4-Trimethylammoniobutanoic acid

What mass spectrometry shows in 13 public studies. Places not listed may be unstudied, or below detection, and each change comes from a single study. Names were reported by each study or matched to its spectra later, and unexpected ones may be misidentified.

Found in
blood serum (Homo sapiens)  2 studies
frontal cortex (Mus musculus)  2 studies
blood plasma (Capra hircus)  1 study
milk (Capra hircus)  1 study
saliva (Homo sapiens)  1 study
HT-1080 cells (Homo sapiens)  1 study
urine (Homo sapiens)  1 study
dorsal root ganglion (Mus musculus)  1 study
heart (Mus musculus)  1 study
extensor digitorum longus muscle (Mus musculus)  1 study
soleus muscle (Mus musculus)  1 study
blood serum (Mus musculus)  1 study
astrocytes (Mus musculus)  1 study
CD8+ T cells (Mus musculus)  1 study

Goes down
activated splenic naive CD8+ T cells from male C57BL/6J mice, cultured with anti-CD3, anti-CD28 and IL-2 for 24 h; G6pd knockout vs G6pd control: 6.9× (n=3)